Title: Protein O-mannose kinase (Pomk), Rattus norvegicus

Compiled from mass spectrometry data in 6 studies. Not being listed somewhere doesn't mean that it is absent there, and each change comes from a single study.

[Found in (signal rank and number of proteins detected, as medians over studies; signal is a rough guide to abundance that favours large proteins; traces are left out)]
- neurointermediate lobe of pituitary | #3800 of 7400 (2 studies, 3500 to 4200)
- INS-1E cells | #6300 of 10000 (1 study)

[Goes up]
- bile acid diet (1% w/w, 10 days) vs control diet, in colonic epithelial cells isolated from male Wistar Munich rats: 1.5-fold (n=5)

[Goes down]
- 7-day myotubes vs undifferentiated myoblasts, in membrane-enriched fraction of rat L6 myoblast cell line differentiated into myotubes: 1.5-fold (n=3)
- 24 h after oleic acid vs before treatment, in lung tissue of rats: 2.8-fold (n=3)

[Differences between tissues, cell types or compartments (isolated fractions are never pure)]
- membrane fraction vs total lysate, in Rattus norvegicus INS-1E cells: 1.5-fold higher (n=3)